**Felis catus Prolyl 4-hydroxylase subunit alpha-1 (P4HA1) [A0ABI7YME2]**

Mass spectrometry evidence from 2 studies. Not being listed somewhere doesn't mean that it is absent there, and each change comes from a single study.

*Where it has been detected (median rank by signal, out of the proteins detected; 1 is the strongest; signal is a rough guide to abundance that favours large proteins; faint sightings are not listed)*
- renal medulla: #900 of 2400 (1 study)
- renal cortex: #1200 of 2600 (1 study)
- oocytes: #1600 of 3200 (1 study)